BCAP29, Endoplasmic reticulum transmembrane protein, Gallus gallus

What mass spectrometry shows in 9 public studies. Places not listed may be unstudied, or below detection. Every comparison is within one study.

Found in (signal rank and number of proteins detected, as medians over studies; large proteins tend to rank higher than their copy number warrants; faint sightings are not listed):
- embryonic fibroblasts	#510 of 2300 (1 study)
- liver	#1100 of 3300 (2 studies, 560 to 1700)
- breast muscle	#840 of 1300 (1 study)
- DT40 cells	#1800 of 5100 (2 studies, 1100 to 2400)
- chondrogenic micromass culture	#2400 of 5900 (1 study)
- bursa of Fabricius (Gallus gallus with Reticuloendotheliosis virus)	#3000 of 5600 (1 study)

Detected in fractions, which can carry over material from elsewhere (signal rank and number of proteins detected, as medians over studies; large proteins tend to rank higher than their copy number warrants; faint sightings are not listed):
- pectoralis major muscle, sarcoplasmic reticulum	#400 of 1700 (1 study)

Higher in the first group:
- day 15 vs day 1 of chondrogenic culture [chondrogenic micromass cultures from chicken embryonic limb bud chondroprogenitor cells]: 2.6x (n=3)